Title: Phosphomannomutase 45A (Pmm45A) in Drosophila melanogaster

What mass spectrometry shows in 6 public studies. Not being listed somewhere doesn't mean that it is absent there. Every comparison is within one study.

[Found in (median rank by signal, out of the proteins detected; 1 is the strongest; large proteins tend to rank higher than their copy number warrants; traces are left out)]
* female reproductive tract  no. 650 of 1700 (1 study)
* head  no. 1600 of 5300 (1 study)
* S2R+ cells  no. 1400 of 4200 (1 study)
* midgut  no. 1100 of 2400 (1 study)
* whole body  no. 1700 of 3100 (1 study)

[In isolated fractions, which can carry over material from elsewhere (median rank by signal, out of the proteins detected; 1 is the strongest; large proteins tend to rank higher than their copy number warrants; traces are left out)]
* L2-4 cells, cytoplasm  no. 720 of 3300 (1 study)